nuo-6 (NADH dehydrogenase [ubiquinone] 1 beta subcomplex subunit 4), Caenorhabditis elegans [Q23098]

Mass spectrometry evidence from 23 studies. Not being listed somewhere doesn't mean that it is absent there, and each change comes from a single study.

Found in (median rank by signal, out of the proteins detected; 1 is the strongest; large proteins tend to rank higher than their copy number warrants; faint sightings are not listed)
- L4 larva [#570 of 1700 (1 study)]
- whole body [#1100 of 5100 (4 studies, 640 to 1300)]
- young adult [#1200 of 4900 (3 studies, 540 to 2300)]
- dauer larva [#920 of 3100 (1 study)]
- intestine [#790 of 2100 (1 study)]
- whole organism [#1200 of 4500 (5 studies, 730 to 1500)]
- larva [#1100 of 3300 (1 study)]
- whole animal [#1500 of 4300 (5 studies, 33 to 2300)]
- gonad [#1100 of 2500 (1 study)]
- adult worm [#1100 of 2100 (1 study)]

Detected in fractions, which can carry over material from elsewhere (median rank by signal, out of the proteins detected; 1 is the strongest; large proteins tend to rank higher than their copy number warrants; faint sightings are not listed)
- whole animal, polysomes [#260 of 2900 (1 study)]
- whole animal, insoluble fraction [#620 of 3900 (1 study)]

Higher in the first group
- insoluble fraction of lysate from non-synchronized hsp-17 deletion Caenorhabditis elegans heated at 37 °C; added Sip1 vs no added chaperone: 2-fold (n=4)

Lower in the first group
- whole adult C. elegans worms; day 15 vs day 1 of adulthood, wild type: 1.9-fold (n=4)

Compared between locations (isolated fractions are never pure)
- Caenorhabditis elegans; gonad vs intestine, single-worm tissue: 2.2-fold lower (n=6)
- Caenorhabditis elegans; gonad vs intestine, tissue pooled from five worms: 2.8-fold lower (n=4)